Title: Sus scrofa BRISC and BRCA1-A complex member 1 (BABAM1) [A0A286ZQV9]

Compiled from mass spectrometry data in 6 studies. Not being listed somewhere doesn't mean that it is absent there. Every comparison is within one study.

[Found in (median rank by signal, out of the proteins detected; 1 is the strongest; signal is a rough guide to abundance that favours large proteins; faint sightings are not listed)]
  pancreas | rank 2500 of 6900 (1 study)
  lung | rank 2400 of 4600 (1 study)
  liver | rank 2800 of 5600 (1 study)
  pancreatic ductal organoids | rank 3600 of 8300 (1 study)
  lung | rank 3500 of 6100 (1 study)
  endometrium | rank 3300 of 5100 (1 study)